**Proteins co-purifying with HA-tagged BAH-domain-deleted BAHCC1 from human HEK293T cells**

BAHCC1 is a large chromatin protein whose BAH (bromo-adjacent homology) domain is a module that can read histone modifications. It was previously reported to act largely as a repressor, but this study proposes that it instead promotes gene expression by antagonizing SIN3A-HDAC1 deacetylation. Human HEK293T cells expressed an HA-tagged BAHCC1 lacking this domain, and anti-HA pull-downs from these cells were compared with pull-downs from empty-vector cells. This identifies partners that can still bind BAHCC1 without its BAH domain.

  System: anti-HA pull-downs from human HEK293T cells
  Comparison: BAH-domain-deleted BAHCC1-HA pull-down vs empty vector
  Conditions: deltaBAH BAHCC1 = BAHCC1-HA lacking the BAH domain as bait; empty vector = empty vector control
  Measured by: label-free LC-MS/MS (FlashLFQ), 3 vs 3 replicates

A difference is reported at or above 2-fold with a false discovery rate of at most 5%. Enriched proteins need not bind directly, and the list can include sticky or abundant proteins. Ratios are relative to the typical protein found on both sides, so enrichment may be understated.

Of 2571 proteins compared, 4 were enriched.

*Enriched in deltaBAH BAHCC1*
  Bahcc1-HA_pLIX_ORF [8.2x, 3/3 agree]
  SIN3A (Paired amphipathic helix protein Sin3a) [Q96ST3] [2.9x, 3/3 agree]
  SUDS3 (Sin3 histone deacetylase corepressor complex component SDS3) [Q9H7L9] [2.8x, 3/3 agree]
  SAP130 (Histone deacetylase complex subunit SAP130) [Q9H0E3] [2.6x, 3/3 agree]

SIN3A, SUDS3 (SDS3) and SAP130 are enriched alongside the bait. All three belong to the SIN3-HDAC deacetylase complex, so this association does not depend on the BAH domain.